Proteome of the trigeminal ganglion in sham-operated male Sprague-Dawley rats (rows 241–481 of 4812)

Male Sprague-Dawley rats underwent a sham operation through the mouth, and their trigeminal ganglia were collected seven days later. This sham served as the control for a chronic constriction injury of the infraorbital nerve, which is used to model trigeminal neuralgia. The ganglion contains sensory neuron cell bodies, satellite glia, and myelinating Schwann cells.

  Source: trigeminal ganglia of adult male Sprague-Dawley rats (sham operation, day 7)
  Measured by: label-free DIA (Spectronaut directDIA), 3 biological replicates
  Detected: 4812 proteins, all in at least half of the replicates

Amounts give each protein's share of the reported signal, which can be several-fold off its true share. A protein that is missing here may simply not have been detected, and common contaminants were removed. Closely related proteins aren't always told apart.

241. Impa1 Inositol-1-monophosphatase: 660 ppm
242. Map4 Microtubule-associated protein: 650 ppm
243. Cntn1 Contactin-1: 650 ppm
244. Anxa3 Annexin A3: 640 ppm
245. Atp5mf ATP synthase F(0) complex subunit f, mitochondrial: 640 ppm
246. Csrp1 Cysteine and glycine-rich protein 1: 640 ppm
247. Gnaq Guanine nucleotide-binding protein G(q) subunit alpha: 640 ppm
248. Ppib Peptidyl-prolyl cis-trans isomerase B: 630 ppm
249. Ndrg1 Protein NDRG1: 630 ppm
250. Myl6 Myosin light polypeptide 6: 630 ppm
251. Hspa1l Heat shock 70 kDa protein 1-like: 620 ppm
252. Usp5 Ubiquitin carboxyl-terminal hydrolase: 620 ppm
253. Rab2a small monomeric GTPase: 620 ppm
254. Capg Macrophage-capping protein: 620 ppm
255. Arf4 ADP-ribosylation factor 4: 620 ppm
256. Nfasc Neurofascin: 610 ppm
257. Uba1 Ubiquitin-like modifier-activating enzyme 1: 610 ppm
258. Hspa4 Heat shock 70 kDa protein 4: 610 ppm
259. Mapk1 Mitogen-activated protein kinase 1: 610 ppm
260. Ndufs1 NADH-ubiquinone oxidoreductase 75 kDa subunit, mitochondrial: 600 ppm
261. Cct8 T-complex protein 1 subunit theta: 600 ppm
262. Calb2 Calretinin: 590 ppm
263. Acat2 Acetyl-CoA acetyltransferase, cytosolic: 590 ppm
264. Ndufa9 NADH dehydrogenase [ubiquinone] 1 alpha subcomplex subunit 9, mitochondrial: 590 ppm
265. Eef1g Elongation factor 1-gamma: 580 ppm
266. Ehd3 EH domain-containing protein 3: 580 ppm
267. Atp5po ATP synthase peripheral stalk subunit OSCP, mitochondrial: 580 ppm
268. Acly ATP-citrate synthase: 570 ppm
269. Septin9 Septin-9: 570 ppm
270. Sucla2 Succinate--CoA ligase [ADP-forming] subunit beta, mitochondrial: 570 ppm
271. Sh3bgrl3 SH3 domain-binding glutamic acid-rich-like protein 3: 570 ppm
272. Uqcrc1 Cytochrome b-c1 complex subunit 1, mitochondrial: 570 ppm
273. Epb41l3 Erythrocyte membrane protein band 4.1-like 3: 570 ppm
274. Rhog Rho-related GTP-binding protein RhoG: 570 ppm
275. Etfb Electron transfer flavoprotein subunit beta: 560 ppm
276. Enoph1 Enolase-phosphatase E1: 560 ppm
277. Rida 2-iminobutanoate/2-iminopropanoate deaminase: 560 ppm
278. Cpne6 Copine-6: 560 ppm
279. Ndufs2 NADH dehydrogenase [ubiquinone] iron-sulfur protein 2, mitochondrial: 560 ppm
280. Ddah1 N(G),N(G)-dimethylarginine dimethylaminohydrolase 1: 550 ppm
281. Rab6a Ras-related protein Rab-6A: 550 ppm
282. Rtn3 Reticulon-3: 550 ppm
283. Pdhb Pyruvate dehydrogenase E1 component subunit beta, mitochondrial: 550 ppm
284. Omg Oligodendrocyte-myelin glycoprotein: 550 ppm
285. Pcmt1 Protein-L-isoaspartate(D-aspartate) O-methyltransferase: 540 ppm
286. GLTP Glycolipid transfer protein: 540 ppm
287. Serpina1 Alpha-1-antiproteinase: 540 ppm
288. Hnrnpa3 Heterogeneous nuclear ribonucleoprotein A3: 540 ppm
289. Lancl1 Glutathione S-transferase LANCL1: 540 ppm
290. Acot7 Cytosolic acyl coenzyme A thioester hydrolase: 540 ppm
291. Tecr Very-long-chain enoyl-CoA reductase: 540 ppm
292. Dlst Dihydrolipoyllysine-residue succinyltransferase component of 2-oxoglutarate dehydrogenase complex, mitochondrial: 540 ppm
293. Abat 4-aminobutyrate aminotransferase, mitochondrial: 540 ppm
294. Aars1 Alanine--tRNA ligase, cytoplasmic: 540 ppm
295. Lxn Latexin: 540 ppm
296. Pafah1b1 Platelet-activating factor acetylhydrolase IB subunit alpha: 540 ppm
297. Npepps Aminopeptidase: 540 ppm
298. C3 Complement C3: 530 ppm
299. Vsnl1 Visinin-like protein 1: 530 ppm
300. Akr1a1 Aldo-keto reductase family 1 member A1: 530 ppm
301. Ahcyl1 Adenosylhomocysteinase-like 1: 530 ppm
302. Vcl Vinculin: 530 ppm
303. Tcp1 T-complex protein 1 subunit alpha: 530 ppm
304. Cand1 Cullin-associated NEDD8-dissociated protein 1: 520 ppm
305. Atp5pd ATP synthase peripheral stalk subunit d, mitochondrial: 520 ppm
306. Serpina3l Serpin family A member 3N: 520 ppm
307. Atp6v1b2 V-type proton ATPase subunit B, brain isoform: 520 ppm
308. Col6a3 Collagen type VI alpha 3 chain: 520 ppm
309. Mapt Microtubule-associated protein: 510 ppm
310. Cct3 T-complex protein 1 subunit gamma: 510 ppm
311. Fkbp1a Peptidyl-prolyl cis-trans isomerase FKBP1A: 510 ppm
312. Ncald Neurocalcin-delta: 510 ppm
313. Synm Synemin: 500 ppm
314. Pfn2 Profilin-2: 500 ppm
315. Bcat1 Branched-chain-amino-acid aminotransferase, cytosolic: 500 ppm
316. Capn2 Calpain-2 catalytic subunit: 500 ppm
317. Marcksl1 MARCKS-related protein: 500 ppm
318. Capza2 F-actin-capping protein subunit alpha-2: 500 ppm
319. Bcan Brevican core protein: 500 ppm
320. Anxa4 Annexin: 500 ppm
321. Ahsa1 Activator of 90 kDa heat shock protein ATPase homolog 1: 500 ppm
322. Acp1 Low molecular weight phosphotyrosine protein phosphatase: 500 ppm
323. Ahcy Adenosylhomocysteinase: 490 ppm
324. Ctsd Cathepsin D: 490 ppm
325. Sh3gl2 Endophilin-A1: 490 ppm
326. Psat1 Phosphoserine aminotransferase: 490 ppm
327. Col6a2 Collagen alpha-2(VI) chain: 480 ppm
328. Pfn1 Profilin-1: 480 ppm
329. Sacm1l Phosphatidylinositol-3-phosphatase SAC1: 480 ppm
330. Pabpc1 Polyadenylate-binding protein 1: 480 ppm
331. Tgfbi Transforming growth factor-beta-induced protein ig-h3: 480 ppm
332. Cap1 Adenylyl cyclase-associated protein 1: 480 ppm
333. Serpina3k Serine protease inhibitor A3K: 480 ppm
334. Myo1d Unconventional myosin-Id: 480 ppm
335. Lcp1 Lymphocyte cytosolic protein 1: 480 ppm
336. Rplp2 Large ribosomal subunit protein P2: 470 ppm
337. H1-0 Histone H1.0: 470 ppm
338. Pdia6 Protein disulfide-isomerase A6: 470 ppm
339. Aldh6a1 Methylmalonate-semialdehyde/malonate-semialdehyde dehydrogenase [acylating], mitochondrial: 470 ppm
340. Hspa4l Heat shock 70 kDa protein 4L: 470 ppm
341. Pfkp ATP-dependent 6-phosphofructokinase, platelet type: 470 ppm
342. Ogdh 2-oxoglutarate dehydrogenase complex component E1: 470 ppm
343. Tpd52 Tumor protein D52: 470 ppm
344. Bin1 Myc box-dependent-interacting protein 1: 470 ppm
345. Idh1 Isocitrate dehydrogenase [NADP] cytoplasmic: 470 ppm
346. Col4a1 Collagen type IV alpha 1 chain: 460 ppm
347. Acsf2 Medium-chain acyl-CoA ligase ACSF2, mitochondrial: 460 ppm
348. Skp1 S-phase kinase-associated protein 1: 460 ppm
349. Hsd17b4 Peroxisomal multifunctional enzyme type 2: 460 ppm
350. Atp5me ATP synthase F(0) complex subunit e, mitochondrial: 460 ppm
351. Nras GTPase NRas: 460 ppm
352. Scrn1 Secernin-1: 460 ppm
353. Serpinh1 Serpin H1: 460 ppm
354. Cndp2 Cytosolic non-specific dipeptidase: 460 ppm
355. Ptprz1 Receptor-type tyrosine-protein phosphatase zeta: 460 ppm
356. Ppp2r1a Protein phosphatase 2 scaffold subunit A alpha: 460 ppm
357. Col6a1 Collagen alpha-1(VI) chain: 450 ppm
358. Rab11b Ras-related protein Rab-11B: 450 ppm
359. Fabp7 Fatty acid-binding protein, brain: 450 ppm
360. Hsd17b10 3-hydroxyacyl-CoA dehydrogenase type-2: 450 ppm
361. Sdha Succinate dehydrogenase [ubiquinone] flavoprotein subunit, mitochondrial: 450 ppm
362. Eif4h Eukaryotic translation initiation factor 4H: 440 ppm
363. Vcan Versican core protein: 440 ppm
364. Palm Paralemmin-1: 440 ppm
365. Hpcal1 Hippocalcin-like protein 1: 440 ppm
366. Slc25a12 Solute carrier family 25 member 12: 440 ppm
367. Otub1 Ubiquitin thioesterase OTUB1: 440 ppm
368. Me1 NADP-dependent malic enzyme: 440 ppm
369. Gstm2 Glutathione S-transferase Mu 2: 440 ppm
370. A0A8L2UK94: 440 ppm
371. Map1lc3b Microtubule-associated protein 1 light chain 3 beta: 440 ppm
372. Avil Advillin: 430 ppm
373. Slc25a1 Tricarboxylate transport protein, mitochondrial: 430 ppm
374. Prelp Prolargin: 430 ppm
375. Add1 Alpha-adducin: 430 ppm
376. Tagln3 Transgelin-3: 430 ppm
377. Suclg1 Succinate--CoA ligase [ADP/GDP-forming] subunit alpha, mitochondrial: 430 ppm
378. Acy1a Aminoacylase-1A: 430 ppm
379. Acat1 Acetyl-CoA acetyltransferase, mitochondrial: 420 ppm
380. Hnrnph1 Heterogeneous nuclear ribonucleoprotein H2: 420 ppm
381. Svip Small VCP/p97-interacting protein: 420 ppm
382. Hnrnpd Heterogeneous nuclear ribonucleoprotein D0: 420 ppm
383. Hnrnpk Heterogeneous nuclear ribonucleoprotein K: 420 ppm
384. Actr1a Alpha-centractin: 420 ppm
385. Sod2 Superoxide dismutase [Mn], mitochondrial: 420 ppm
386. Ppp3cb Serine/threonine-protein phosphatase 2B catalytic subunit beta isoform: 410 ppm
387. Cyb5r3 NADH-cytochrome b5 reductase 3: 410 ppm
388. Gnas Guanine nucleotide-binding protein G(s) subunit alpha isoforms short: 410 ppm
389. A0A140TAH9: 410 ppm
390. Hapln2 Hyaluronan and proteoglycan link protein 2: 410 ppm
391. Cltb Clathrin light chain B: 410 ppm
392. Glo1 Lactoylglutathione lyase: 410 ppm
393. Ndufs3 NADH dehydrogenase [ubiquinone] iron-sulfur protein 3, mitochondrial: 410 ppm
394. Mvd Diphosphomevalonate decarboxylase: 410 ppm
395. Apoe Apolipoprotein E: 410 ppm
396. Rpsa Small ribosomal subunit protein uS2: 410 ppm
397. Hpx Hemopexin: 410 ppm
398. Glod4 Glyoxalase domain-containing protein 4: 400 ppm
399. Ndufb10 NADH dehydrogenase [ubiquinone] 1 beta subcomplex subunit 10: 400 ppm
400. Snca Alpha-synuclein: 400 ppm
401. Erp29 Endoplasmic reticulum resident protein 29: 400 ppm
402. Lss Terpene cyclase/mutase family member: 400 ppm
403. Pals2 Protein associated with LIN7 2, MAGUK p55 family member: 400 ppm
404. Cct4 T-complex protein 1 subunit delta: 400 ppm
405. Ap2b1 AP-2 complex subunit beta: 400 ppm
406. Gng12 Guanine nucleotide-binding protein subunit gamma: 400 ppm
407. Gpd1 Glycerol-3-phosphate dehydrogenase [NAD(+)], cytoplasmic: 390 ppm
408. Actn1 Alpha-actinin-1: 390 ppm
409. Pgm1 Phosphoglucomutase-1: 390 ppm
410. Nme1 Nucleoside diphosphate kinase A: 390 ppm
411. Rnh1 Ribonuclease inhibitor: 390 ppm
412. Slc2a1 Solute carrier family 2, facilitated glucose transporter member 1: 390 ppm
413. Tufm Elongation factor Tu, mitochondrial: 390 ppm
414. Pgd 6-phosphogluconate dehydrogenase, decarboxylating: 390 ppm
415. Acyp2 Acylphosphatase-2: 390 ppm
416. Enpp6 Glycerophosphocholine cholinephosphodiesterase ENPP6: 390 ppm
417. Ddx5 Probable ATP-dependent RNA helicase DDX5: 390 ppm
418. M0R3X6: 380 ppm
419. Slc12a2 Solute carrier family 12 member 2: 380 ppm
420. Bsg Basigin: 380 ppm
421. Dars1 Aspartate--tRNA ligase, cytoplasmic: 380 ppm
422. Cycs Cytochrome c, somatic: 380 ppm
423. Septin8 Septin: 380 ppm
424. Pc Pyruvate carboxylase, mitochondrial: 380 ppm
425. Myh10 Myosin-10: 380 ppm
426. Gars1 Glycine--tRNA ligase: 380 ppm
427. LOC134480898 Glyceraldehyde-3-phosphate dehydrogenase: 380 ppm
428. A1i3 Alpha-1-inhibitor 3: 380 ppm
429. Ptges3 Prostaglandin E synthase 3: 370 ppm
430. Ugt8 2-hydroxyacylsphingosine 1-beta-galactosyltransferase: 370 ppm
431. Taldo1 Transaldolase: 370 ppm
432. Usp14 Ubiquitin carboxyl-terminal hydrolase: 370 ppm
433. Mobp Myelin-associated oligodendrocyte basic protein: 370 ppm
434. Napa Alpha-soluble NSF attachment protein: 370 ppm
435. Auh Methylglutaconyl-CoA hydratase, mitochondrial: 370 ppm
436. Epdr1 Mammalian ependymin-related protein 1: 370 ppm
437. Aspa Aspartoacylase: 370 ppm
438. Slc1a2 Excitatory amino acid transporter 2: 360 ppm
439. Fgf1 Fibroblast growth factor 1: 360 ppm
440. Rab18 Ras-related protein Rab-18: 360 ppm
441. Eef1d Elongation factor 1-delta: 360 ppm
442. Cct7 T-complex protein 1 subunit eta: 360 ppm
443. Cyc1 Cytochrome c-1: 360 ppm
444. Mapre2 Microtubule-associated protein RP/EB family member 2: 360 ppm
445. Ywhab 14-3-3 protein beta/alpha: 360 ppm
446. Amph Amphiphysin: 360 ppm
447. Ube2l3 E2 ubiquitin-conjugating enzyme: 360 ppm
448. A0A8I6GKJ7: 360 ppm
449. Aprt Adenine phosphoribosyltransferase: 350 ppm
450. Kif5a Kinesin family member 5A: 350 ppm
451. Cotl1 Coactosin-like protein: 350 ppm
452. Arf2 ADP-ribosylation factor: 350 ppm
453. Tst Thiosulfate sulfurtransferase: 350 ppm
454. Phb2 Prohibitin-2: 350 ppm
455. Ddost Dolichyl-diphosphooligosaccharide--protein glycosyltransferase 48 kDa subunit: 350 ppm
456. Aldh3a2 Aldehyde dehydrogenase family 3 member A2: 350 ppm
457. Thy1 Thy-1 membrane glycoprotein: 350 ppm
458. Rplp0 Large ribosomal subunit protein uL10: 340 ppm
459. Tnr Tenascin-R: 340 ppm
460. Cadm3 Cell adhesion molecule 3: 340 ppm
461. Cmpk1 UMP-CMP kinase: 340 ppm
462. Map6 Microtubule-associated protein 6: 340 ppm
463. Slc25a11 Mitochondrial 2-oxoglutarate/malate carrier protein: 340 ppm
464. Myh9 Myosin-9: 340 ppm
465. Cp Ceruloplasmin: 340 ppm
466. Slc27a1 long-chain-fatty-acid--CoA ligase: 340 ppm
467. Cox7a2l Cytochrome c oxidase subunit 7A2-like, mitochondrial: 340 ppm
468. Tln1 Talin 1: 340 ppm
469. Rps6 Small ribosomal subunit protein eS6: 340 ppm
470. Ppp2cb Serine/threonine-protein phosphatase 2A catalytic subunit beta isoform: 340 ppm
471. Ndufv2 NADH dehydrogenase [ubiquinone] flavoprotein 2, mitochondrial: 340 ppm
472. Cstb Cystatin-B: 340 ppm
473. Gda Guanine deaminase: 340 ppm
474. Col14a1 Collagen alpha-1(XIV) chain: 330 ppm
475. Sar1a small monomeric GTPase: 330 ppm
476. Sncb Beta-synuclein: 330 ppm
477. Rpn1 Dolichyl-diphosphooligosaccharide--protein glycosyltransferase subunit 1: 330 ppm
478. Lgi3 Leucine-rich repeat LGI family, member 3: 330 ppm
479. Ugp2 UTP--glucose-1-phosphate uridylyltransferase: 330 ppm
480. Add3 Gamma-adducin: 330 ppm
481. Fkbp2 peptidylprolyl isomerase: 330 ppm